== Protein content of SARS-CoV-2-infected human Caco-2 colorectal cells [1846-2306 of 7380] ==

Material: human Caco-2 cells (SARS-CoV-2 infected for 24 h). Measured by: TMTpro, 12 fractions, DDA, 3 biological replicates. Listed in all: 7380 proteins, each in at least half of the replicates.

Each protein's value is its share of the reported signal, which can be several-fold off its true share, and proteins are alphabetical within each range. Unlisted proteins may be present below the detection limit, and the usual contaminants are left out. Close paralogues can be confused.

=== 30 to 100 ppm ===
* AAR2, Protein AAR2 homolog
* AARS2, Alanine--tRNA ligase, mitochondrial
* ABAT, 4-aminobutyrate aminotransferase, mitochondrial
* ABCF3, ATP-binding cassette sub-family F member 3
* ABHD10, Palmitoyl-protein thioesterase ABHD10, mitochondrial
* ABI1, Abl interactor 1
* ACADSB, Short/branched chain specific acyl-CoA dehydrogenase, mitochondrial
* ACBD5, Acyl-CoA-binding domain-containing protein 5
* ACOX1, Peroxisomal acyl-coenzyme A oxidase 1
* ACP1, Low molecular weight phosphotyrosine protein phosphatase
* ACSS2, Acetyl-coenzyme A synthetase, cytoplasmic
* ACY1, Aminoacylase-1
* ADAM9, Disintegrin and metalloproteinase domain-containing protein 9
* AGFG1, Arf-GAP domain and FG repeat-containing protein 1
* AGK, Acylglycerol kinase, mitochondrial
* AHNAK2, Protein AHNAK2
* AKAP8, A-kinase anchor protein 8
* ALDOC, Fructose-bisphosphate aldolase C
* ALPP, Alkaline phosphatase, placental type
* ANAPC7, Anaphase-promoting complex subunit 7
* ANKLE2, Ankyrin repeat and LEM domain-containing protein 2
* ANP32E, Acidic leucine-rich nuclear phosphoprotein 32 family member E
* AP1S1, AP-1 complex subunit sigma-1A
* AP3S1, AP-3 complex subunit sigma-1
* APOL2, Apolipoprotein L2
* ARF6, ADP-ribosylation factor 6
* ARHGAP17, Rho GTPase-activating protein 17
* ARL1, ADP-ribosylation factor-like protein 1
* ARL3, ADP-ribosylation factor-like protein 3
* ARL6IP5, PRA1 family protein 3
* ARMCX3, Armadillo repeat-containing X-linked protein 3
* ARSL, Arylsulfatase L
* ASAH1, Acid ceramidase
* ASAP2, Arf-GAP with SH3 domain, ANK repeat and PH domain-containing protein 2
* ASCC3, Activating signal cointegrator 1 complex subunit 3
* ASH2L, Set1/Ash2 histone methyltransferase complex subunit ASH2
* ASS1, Argininosuccinate synthase
* ATOX1, Copper transport protein ATOX1
* ATP6AP1, V-type proton ATPase subunit S1
* ATP6V0A1, V-type proton ATPase 116 kDa subunit a 1
* ATP6V1B2, V-type proton ATPase subunit B, brain isoform
* ATP6V1E1, V-type proton ATPase subunit E 1
* ATP6V1H, V-type proton ATPase subunit H
* BCAR1, Breast cancer anti-estrogen resistance protein 1
* BCL2L13, Bcl-2-like protein 13
* BLVRA, Biliverdin reductase A
* BLVRB, Flavin reductase (NADPH)
* BOLA2, BolA-like protein 2
* BRD4, Bromodomain-containing protein 4
* CA2, Carbonic anhydrase 2
* CAB39L, Calcium-binding protein 39-like
* CAMK2D, Calcium/calmodulin-dependent protein kinase type II subunit delta
* CC2D1A, Coiled-coil and C2 domain-containing protein 1A
* CCNB1, G2/mitotic-specific cyclin-B1
* CD151, CD151 antigen
* CD46, Membrane cofactor protein
* CDC27, Cell division cycle protein 27 homolog
* CDK5RAP3, CDK5 regulatory subunit-associated protein 3
* CDK7, Cyclin-dependent kinase 7
* CERT1, Ceramide transfer protein
* CETN2, Centrin-2
* CFL2, Cofilin-2
* CHID1, Chitinase domain-containing protein 1
* CHMP3, Charged multivesicular body protein 3
* CIRBP, Cold-inducible RNA-binding protein
* CLASP1, CLIP-associating protein 1
* CLNS1A, Methylosome subunit pICln
* CMPK1, UMP-CMP kinase
* CMTR1, Cap-specific mRNA (nucleoside-2'-O-)-methyltransferase 1
* CNOT9, CCR4-NOT transcription complex subunit 9
* CNPY2, Protein canopy homolog 2
* CNPY3, Protein canopy homolog 3
* COA3, Cytochrome c oxidase assembly factor 3 homolog, mitochondrial
* COMMD1, COMM domain-containing protein 1
* COPS3, COP9 signalosome complex subunit 3
* COPZ1, Coatomer subunit zeta-1
* COX6B1, Cytochrome c oxidase subunit 6B1
* COX7A2L, Cytochrome c oxidase subunit 7A2-like, mitochondrial
* CPSF2, Cleavage and polyadenylation specificity factor subunit 2
* CPT2, Carnitine O-palmitoyltransferase 2, mitochondrial
* CPVL, Probable serine carboxypeptidase CPVL
* CRNKL1, Crooked neck-like protein 1
* CRYBG2, Beta/gamma crystallin domain-containing protein 2
* CSTF2, Cleavage stimulation factor subunit 2
* CTBP2, C-terminal-binding protein 2
* CTSH, Pro-cathepsin H
* CUL4A, Cullin-4A
* CWC15, Spliceosome-associated protein CWC15 homolog
* CWF19L1, CWF19-like protein 1
* CYB5A, Cytochrome b5
* DAD1, Dolichyl-diphosphooligosaccharide--protein glycosyltransferase subunit DAD1
* DBT, Lipoamide acyltransferase component of branched-chain alpha-keto acid dehydrogenase complex, mitochondrial
* DCK, Deoxycytidine kinase
* DDRGK1, DDRGK domain-containing protein 1
* DDX20, Probable ATP-dependent RNA helicase DDX20
* DDX39A, ATP-dependent RNA helicase DDX39A
* DDX41, Probable ATP-dependent RNA helicase DDX41
* DDX55, ATP-dependent RNA helicase DDX55
* DHRS7, Dehydrogenase/reductase SDR family member 7
* DHTKD1, 2-oxoadipate dehydrogenase complex component E1
* DHX16, Pre-mRNA-splicing factor ATP-dependent RNA helicase DHX16
* DHX38, Pre-mRNA-splicing factor ATP-dependent RNA helicase PRP16
* DIMT1, Dimethyladenosine transferase
* DLGAP4, Disks large-associated protein 4
* DNAAF5, Dynein axonemal assembly factor 5
* DNAJA3, DnaJ homolog subfamily A member 3, mitochondrial
* DNAJB6, DnaJ homolog subfamily B member 6
* DNAJC1, DnaJ homolog subfamily C member 1
* DPM1, Dolichol-phosphate mannosyltransferase subunit 1
* DRG2, Developmentally-regulated GTP-binding protein 2
* DYNC1I2, Cytoplasmic dynein 1 intermediate chain 2
* EED, Polycomb protein EED
* EIF2B4, Translation initiation factor eIF2B subunit delta
* EIF4G3, Eukaryotic translation initiation factor 4 gamma 3
* EMD, Emerin
* EMG1, Ribosomal RNA small subunit methyltransferase NEP1
* ERAP2, Endoplasmic reticulum aminopeptidase 2
* ERBIN, Erbin
* ERGIC2, Endoplasmic reticulum-Golgi intermediate compartment protein 2
* ERGIC3, Endoplasmic reticulum-Golgi intermediate compartment protein 3
* ESF1, ESF1 homolog
* EVPL, Envoplakin
* EXOC7, Exocyst complex component 7
* EXOSC7, Exosome complex component RRP42
* FABP1, Fatty acid-binding protein, liver
* FABP5, Fatty acid-binding protein 5
* FAHD2A, Oxaloacetate tautomerase FAHD2A, mitochondrial
* FAM107B, Protein FAM107B
* FAM98B, Protein FAM98B
* FASTKD2, FAST kinase domain-containing protein 2, mitochondrial
* FDX1, Adrenodoxin, mitochondrial
* FECH, Ferrochelatase, mitochondrial
* FKBP11, Peptidyl-prolyl cis-trans isomerase FKBP11
* FKBP8, Peptidyl-prolyl cis-trans isomerase FKBP8
* FKBP9, Peptidyl-prolyl cis-trans isomerase FKBP9
* FMR1, Fragile X messenger ribonucleoprotein 1
* FN3K, Fructosamine-3-kinase
* FNDC3B, Fibronectin type III domain-containing protein 3B
* FOXK1, Forkhead box protein K1
* GAK, Cyclin-G-associated kinase
* GALNT1, Polypeptide N-acetylgalactosaminyltransferase 1
* GAR1, H/ACA ribonucleoprotein complex subunit 1
* GATAD2B, Transcriptional repressor p66-beta
* GCC2, GRIP and coiled-coil domain-containing protein 2
* GCLC, Glutamate--cysteine ligase catalytic subunit
* GCSH, Glycine cleavage system H protein, mitochondrial
* GDI1, Rab GDP dissociation inhibitor alpha
* GEMIN4, Gem-associated protein 4
* GHITM, Growth hormone-inducible transmembrane protein
* GMDS, GDP-mannose 4,6 dehydratase
* GMFB, Glia maturation factor beta
* GMPPB, Mannose-1-phosphate guanylyltransferase catalytic subunit beta
* GNAI3, Guanine nucleotide-binding protein G(i) subunit alpha-3
* GNB1, Guanine nucleotide-binding protein G(I)/G(S)/G(T) subunit beta-1
* GPKOW, G-patch domain and KOW motifs-containing protein
* GSTA2, Glutathione S-transferase A2
* GTF2E1, General transcription factor IIE subunit 1
* GTF2F1, General transcription factor IIF subunit 1
* GTF3C2, General transcription factor 3C polypeptide 2
* GTF3C3, General transcription factor 3C polypeptide 3
* H1-3, Histone H1.3
* H2BC20P, Putative histone H2B type 2-C
* HARS2, Histidine--tRNA ligase, mitochondrial
* HEBP2, Heme-binding protein 2
* HELZ2, 3'-5' exoribonuclease HELZ2
* HEXIM1, Protein HEXIM1
* HIBADH, 3-hydroxyisobutyrate dehydrogenase, mitochondrial
* HINT2, Adenosine 5'-monophosphoramidase HINT2
* HMBS, Porphobilinogen deaminase
* HMOX1, Heme oxygenase 1
* HPDL, 4-hydroxyphenylpyruvate dioxygenase-like protein
* HSPA4L, Heat shock 70 kDa protein 4L
* ICAM1, Intercellular adhesion molecule 1
* IDH3G, Isocitrate dehydrogenase [NAD] subunit gamma, mitochondrial
* IGBP1, Immunoglobulin-binding protein 1
* IL6ST, Interleukin-6 receptor subunit beta
* ILVBL, 2-hydroxyacyl-CoA lyase 2
* INF2, Inverted formin-2
* IPO11, Importin-11
* ISCU, Iron-sulfur cluster assembly enzyme ISCU
* ISY1, Pre-mRNA-splicing factor ISY1 homolog
* ITGA3, Integrin alpha-3
* ITGB5, Integrin beta-5
* JPT1, Jupiter microtubule associated homolog 1
* KGD4, Alpha-ketoglutarate dehydrogenase component 4
* KLC1, Kinesin light chain 1
* KLC4, Kinesin light chain 4
* KNTC1, Kinetochore-associated protein 1
* KPNA1, Importin subunit alpha-5
* LAMP2, Lysosome-associated membrane glycoprotein 2
* LARS2, Leucine--tRNA ligase, mitochondrial
* LPCAT3, Lysophospholipid acyltransferase 5
* LPP, Lipoma-preferred partner
* LRRC1, Leucine-rich repeat-containing protein 1
* LRRFIP1, Leucine-rich repeat flightless-interacting protein 1
* LSM14B, Protein LSM14 homolog B
* LYPLA1, Acyl-protein thioesterase 1
* LYZ, Lysozyme C
* LZIC, Protein LZIC
* MAGT1, Dolichyl-diphosphooligosaccharide--protein glycosyltransferase subunit MAGT1
* MAK16, Protein MAK16 homolog
* MAP2K1, Dual specificity mitogen-activated protein kinase kinase 1
* MAP4K4, Mitogen-activated protein kinase kinase kinase kinase 4
* MAPK14, Mitogen-activated protein kinase 14
* MARCKSL1, MARCKS-related protein
* MAT2B, Methionine adenosyltransferase 2 subunit beta
* MAVS, Mitochondrial antiviral-signaling protein
* MBOAT7, Membrane-bound acylglycerophosphatidylinositol O-acyltransferase MBOAT7
* MCMBP, Mini-chromosome maintenance complex-binding protein
* MED1, Mediator of RNA polymerase II transcription subunit 1
* MFF, Mitochondrial fission factor
* MFGE8, Lactadherin
* MFN2, Mitofusin-2
* MICAL2, [F-actin]-monooxygenase MICAL2
* MICOS13, MICOS complex subunit MIC13
* MICU1, Calcium uptake protein 1, mitochondrial
* MMUT, Methylmalonyl-CoA mutase, mitochondrial
* MPRIP, Myosin phosphatase Rho-interacting protein
* MRPL13, Large ribosomal subunit protein uL13m
* MRPL3, Large ribosomal subunit protein uL3m
* MRPL30, Large ribosomal subunit protein uL30m
* MRPL38, Large ribosomal subunit protein mL38
* MRPL46, Large ribosomal subunit protein mL46
* MRPL48, Large ribosomal subunit protein mL48
* MRPL9, Large ribosomal subunit protein bL9m
* MRPS2, Small ribosomal subunit protein uS2m
* MRPS22, Small ribosomal subunit protein mS22
* MRPS23, Small ribosomal subunit protein mS23
* MRPS28, Small ribosomal subunit protein bS1m
* MRPS31, Small ribosomal subunit protein mS31
* MRPS35, Small ribosomal subunit protein mS35
* MRPS5, Small ribosomal subunit protein uS5m
* MRRF, Ribosome-recycling factor, mitochondrial
* MSMO1, Methylsterol monooxygenase 1
* MTHFD2, Bifunctional methylenetetrahydrofolate dehydrogenase/cyclohydrolase, mitochondrial
* MTHFR, Methylenetetrahydrofolate reductase (NADPH)
* MTOR, Serine/threonine-protein kinase mTOR
* MTPAP, Poly(A) RNA polymerase, mitochondrial
* MTX1, Metaxin-1
* MVK, Mevalonate kinase
* MYEF2, Myelin expression factor 2
* MYO18A, Unconventional myosin-XVIIIa
* MYO1E, Unconventional myosin-Ie
* MYO5B, Unconventional myosin-Vb
* NAA50, N-alpha-acetyltransferase 50
* NAGK, N-acetyl-D-glucosamine kinase
* NAPG, Gamma-soluble NSF attachment protein
* NBAS, NBAS subunit of NRZ tethering complex
* NBN, Nibrin
* NCSTN, Nicastrin
* NDRG3, Protein NDRG3
* NDUFA12, NADH dehydrogenase [ubiquinone] 1 alpha subcomplex subunit 12
* NDUFA7, NADH dehydrogenase [ubiquinone] 1 alpha subcomplex subunit 7
* NEU1, Sialidase-1
* NFU1, NFU1 iron-sulfur cluster scaffold homolog, mitochondrial
* NHP2, H/ACA ribonucleoprotein complex subunit 2
* NIP7, 60S ribosome subunit biogenesis protein NIP7 homolog
* NIT1, Deaminated glutathione amidase
* NOB1, RNA-binding protein NOB1
* NOC4L, Nucleolar complex protein 4 homolog
* NOL10, Nucleolar protein 10
* NOL11, Nucleolar protein 11
* NOL7, U3 small nucleolar RNA-associated protein NOL7
* NOP14, Nucleolar protein 14
* NOP53, Ribosome biogenesis protein NOP53
* NPC2, NPC intracellular cholesterol transporter 2
* NPTN, Neuroplastin
* NSA2, Ribosome biogenesis protein NSA2 homolog
* NT5C2, Cytosolic purine 5'-nucleotidase
* NUCB2, Nucleobindin-2
* NUP188, Nucleoporin NUP188
* NUP54, Nucleoporin p54
* NUP62, Nuclear pore glycoprotein p62
* OPTN, Optineurin
* OS9, Protein OS-9
* OSBPL8, Oxysterol-binding protein-related protein 8
* OXCT1, Succinyl-CoA:3-ketoacid coenzyme A transferase 1, mitochondrial
* OXSR1, Serine/threonine-protein kinase OSR1
* P4HA2, Prolyl 4-hydroxylase subunit alpha-2
* PACSIN3, Protein kinase C and casein kinase substrate in neurons protein 3
* PAF1, RNA polymerase II-associated factor 1 homolog
* PAFAH1B2, Platelet-activating factor acetylhydrolase IB subunit alpha2
* PALM3, Paralemmin-3
* PAPOLA, Poly(A) polymerase alpha
* PARD3, Partitioning defective 3 homolog
* PARN, Poly(A)-specific ribonuclease PARN
* PAWR, PRKC apoptosis WT1 regulator protein
* PBK, Lymphokine-activated killer T-cell-originated protein kinase
* PCID2, PCI domain-containing protein 2
* PCYT2, Ethanolamine-phosphate cytidylyltransferase
* PDCD4, Programmed cell death protein 4
* PDXK, Pyridoxal kinase
* PDZK1, Na(+)/H(+) exchange regulatory cofactor NHE-RF3
* PEX3, Peroxisomal biogenesis factor 3
* PFKFB2, 6-phosphofructo-2-kinase/fructose-2,6-bisphosphatase 2
* PGRMC2, Membrane-associated progesterone receptor component 2
* PHF6, PHD finger protein 6
* PHYH, Phytanoyl-CoA dioxygenase, peroxisomal
* PIGS, GPI-anchor transamidase component PIGS
* PIK3C2A, Phosphatidylinositol 4-phosphate 3-kinase C2 domain-containing subunit alpha
* PITPNA, Phosphatidylinositol transfer protein alpha isoform
* PLEKHA5, Pleckstrin homology domain-containing family A member 5
* PLOD1, Procollagen-lysine,2-oxoglutarate 5-dioxygenase 1
* PLOD2, Procollagen-lysine,2-oxoglutarate 5-dioxygenase 2
* PLOD3, Multifunctional procollagen lysine hydroxylase and glycosyltransferase LH3
* PLPBP, Pyridoxal phosphate homeostasis protein
* POLR1B, DNA-directed RNA polymerase I subunit RPA2
* POLR2H, DNA-directed RNA polymerases I, II, and III subunit RPABC3
* POP1, Ribonucleases P/MRP protein subunit POP1
* PPAT, Amidophosphoribosyltransferase
* PPCS, Phosphopantothenate--cysteine ligase
* PPFIA1, Liprin-alpha-1
* PPFIBP1, Liprin-beta-1
* PPM1B, Protein phosphatase 1B
* PPP2R2A, Serine/threonine-protein phosphatase 2A 55 kDa regulatory subunit B alpha isoform
* PPP3CA, Protein phosphatase 3 catalytic subunit alpha
* PPT1, Palmitoyl-protein thioesterase 1
* PRCP, Lysosomal Pro-X carboxypeptidase
* PRIM1, DNA primase small subunit
* PRKRA, Interferon-inducible double-stranded RNA-dependent protein kinase activator A
* PRP4K, Serine/threonine-protein kinase PRP4 homolog
* PRPS2, Ribose-phosphate pyrophosphokinase 2
* PRSS8, Prostasin
* PTGES2, Prostaglandin E synthase 2
* PTGR1, Prostaglandin reductase 1
* PTS, 6-pyruvoyl tetrahydrobiopterin synthase
* PURB, Transcriptional regulator protein Pur-beta
* QDPR, Dihydropteridine reductase
* QKI, KH domain-containing RNA-binding protein QKI
* RAB11FIP1, Rab11 family-interacting protein 1
* RAB35, Ras-related protein Rab-35
* RAB5A, Ras-related protein Rab-5A
* RABGGTB, Geranylgeranyl transferase type-2 subunit beta
* RACGAP1, Rac GTPase-activating protein 1
* RAI14, Ankycorbin
* RB1, Retinoblastoma-associated protein
* RBM15, RNA-binding protein 15
* RBM27, RNA-binding protein 27
* RCL1, RNA 3'-terminal phosphate cyclase-like protein
* RFC5, Replication factor C subunit 5
* RMDN3, Regulator of microtubule dynamics protein 3
* RNF114, E3 ubiquitin-protein ligase RNF114
* RNF214, RING finger protein 214
* RNF40, E3 ubiquitin-protein ligase BRE1B
* RPF2, Ribosome production factor 2 homolog
* RPL36A, Large ribosomal subunit protein eL42
* RPS27, Small ribosomal subunit protein eS27
* RPS29, Small ribosomal subunit protein uS14
* RRAS2, Ras-related protein R-Ras2
* RRS1, Ribosome biogenesis regulatory protein homolog
* RSU1, Ras suppressor protein 1
* RTF2, Replication termination factor 2
* S100A14, Protein S100-A14
* SAFB2, Scaffold attachment factor B2
* SAP30BP, SAP30-binding protein
* SARS2, Serine--tRNA ligase, mitochondrial
* SCAMP4, Secretory carrier-associated membrane protein 4
* SCCPDH, Saccharopine dehydrogenase-like oxidoreductase
* SCYL2, SCY1-like protein 2
* SDAD1, Protein SDA1 homolog
* SEC62, Translocation protein SEC62
* SEL1L, Protein sel-1 homolog 1
* SEPTIN11, Septin-11
* SERF2, Small EDRK-rich factor 2
* SF3B4, Splicing factor 3B subunit 4
* SH3BGRL, Adapter SH3BGRL
* SH3GLB2, Endophilin-B2
* SH3KBP1, SH3 domain-containing kinase-binding protein 1
* SLC16A1, Monocarboxylate transporter 1
* SLC1A5, Neutral amino acid transporter B(0)
* SLC25A22, Mitochondrial glutamate carrier 1
* SLC38A1, Sodium-coupled neutral amino acid symporter 1
* SLC39A14, Metal cation symporter ZIP14
* SLC44A2, Choline transporter-like protein 2
* SLC4A1AP, Kanadaptin
* SLC4A2, Anion exchange protein 2
* SMARCA1, SWI/SNF-related matrix-associated actin-dependent regulator of chromatin subfamily A member 1
* SMARCD2, SWI/SNF-related matrix-associated actin-dependent regulator of chromatin subfamily D member 2
* SMNDC1, Survival of motor neuron-related-splicing factor 30
* SNCA, Alpha-synuclein
* SNF8, Vacuolar-sorting protein SNF8
* SNX1, Sorting nexin-1
* SNX12, Sorting nexin-12
* SOAT1, Sterol O-acyltransferase 1
* SPOUT1, 28S rRNA (uridine-N(3))-methyltransferase
* SPRYD4, SPRY domain-containing protein 4
* SPTBN2, Spectrin beta chain, non-erythrocytic 2
* SPTLC2, Serine palmitoyltransferase 2
* SQSTM1, Sequestosome-1
* SRI, Sorcin
* SRSF10, Serine/arginine-rich splicing factor 10
* SRSF5, Serine/arginine-rich splicing factor 5
* ST14, Suppressor of tumorigenicity 14 protein
* STRN, Striatin
* STS, Steryl-sulfatase
* STX3, Syntaxin-3
* STX7, Syntaxin-7
* SUMF2, Inactive C-alpha-formylglycine-generating enzyme 2
* SUMO4, Small ubiquitin-related modifier 4
* SUN1, SUN domain-containing protein 1
* SURF6, Surfeit locus protein 6
* SYPL1, Synaptophysin-like protein 1
* TASOR, Protein TASOR
* TBCB, Tubulin-folding cofactor B
* TBCE, Tubulin-specific chaperone E
* TBL1XR1, F-box-like/WD repeat-containing protein TBL1XR1
* TFIP11, Tuftelin-interacting protein 11
* THOC5, THO complex subunit 5
* TIPRL, TIP41-like protein
* TM9SF1, Transmembrane 9 superfamily member 1
* TMED5, Transmembrane emp24 domain-containing protein 5
* TMEM126A, Transmembrane protein 126A
* TMEM41B, Transmembrane protein 41B
* TMF1, TATA element modulatory factor
* TMX2, Thioredoxin-related transmembrane protein 2
* TOMM7, Mitochondrial import receptor subunit TOM7 homolog
* TRIP13, Pachytene checkpoint protein 2 homolog
* TRIR, Telomerase RNA component interacting RNase
* TRMT112, Multifunctional methyltransferase subunit TRM112-like protein
* TRRAP, Transformation/transcription domain-associated protein
* TSNAX, Translin-associated protein X
* TSPAN6, Tetraspanin-6
* TSPO, Translocator protein
* TST, Thiosulfate sulfurtransferase
* TTC1, Tetratricopeptide repeat protein 1
* TTN, Titin
* TUBA1A, Tubulin alpha-1A chain
* TUBB3, Tubulin beta-3 chain
* TXNDC17, Thioredoxin domain-containing protein 17
* TXNRD1, Thioredoxin reductase 1, cytoplasmic
* UBA3, NEDD8-activating enzyme E1 catalytic subunit
* UBA5, Ubiquitin-like modifier-activating enzyme 5
* UBAP2, Ubiquitin-associated protein 2
* UBE2V2, Ubiquitin-conjugating enzyme E2 variant 2
* UBFD1, Ubiquitin domain-containing protein UBFD1
* UBL4A, Ubiquitin-like protein 4A
* UBR5, E3 ubiquitin-protein ligase UBR5
* UBXN1, UBX domain-containing protein 1
* UCHL5, Ubiquitin carboxyl-terminal hydrolase isozyme L5
* UFD1, Ubiquitin recognition factor in ER-associated degradation protein 1
* USP39, Ubiquitin carboxyl-terminal hydrolase 39
* USP47, Ubiquitin carboxyl-terminal hydrolase 47
* UTP15, U3 small nucleolar RNA-associated protein 15 homolog
* UTP6, U3 small nucleolar RNA-associated protein 6 homolog
* VAMP3, Vesicle-associated membrane protein 3
* VPS18, Vacuolar protein sorting-associated protein 18 homolog
* VPS25, Vacuolar protein-sorting-associated protein 25
* VPS26B, Vacuolar protein sorting-associated protein 26B
* VPS4B, Vacuolar protein sorting-associated protein 4B
* WDFY1, WD repeat and FYVE domain-containing protein 1
* WDR11, WD repeat-containing protein 11
* WDR3, WD repeat-containing protein 3
* WDR46, WD repeat-containing protein 46
* WDR70, WD repeat-containing protein 70
* WDR82, WD repeat-containing protein 82
* WFS1, Wolframin
* XRCC4, DNA repair protein XRCC4
* YTHDF1, YTH domain-containing family protein 1
* ZMYND8, MYND-type zinc finger-containing chromatin reader ZMYND8
* ZNF326, DBIRD complex subunit ZNF326
* ZNF765, Zinc finger protein 765